**lox2 – Lipoxygenase in Zea mays**

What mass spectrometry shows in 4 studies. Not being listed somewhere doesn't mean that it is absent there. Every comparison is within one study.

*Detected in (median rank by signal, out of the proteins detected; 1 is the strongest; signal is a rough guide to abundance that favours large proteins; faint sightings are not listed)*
• leaf; no. 28 of 1500 (1 study)
• root; no. 140 of 1000 (3 studies, 20 to 200)
• callus; no. 260 of 1400 (1 study)

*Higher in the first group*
• callus induced from immature embryo (one month) vs immature embryo, in callus induced in culture from immature zygotic embryos of maize Tuxpeño VS-535 vs immature zygotic embryos of maize Tuxpeño VS-535: quantified only in Callus from immature (n=3)
• callus induced from mature embryo (one month) vs mature embryo, in callus induced in culture from mature zygotic embryos of maize Tuxpeño VS-535 vs mature zygotic embryos of maize Tuxpeño VS-535: quantified only in Callus from mature (n=3)

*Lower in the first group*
• PEG osmotic stress vs control in tolerant line, in leaves of popcorn maize seedlings of the osmotic-tolerant inbred line 1824-2: 1.5x (n=3)
• low nitrogen (10% N) vs high nitrogen (100% N), in roots of popcorn inbred line P2 (high nitrogen use efficiency) at V6 stage: 6.1x (n=3)
• low nitrogen (10% N) vs high nitrogen (100% N), in roots of popcorn inbred line L80 (low nitrogen use efficiency) at V6 stage: 3.1x (n=3)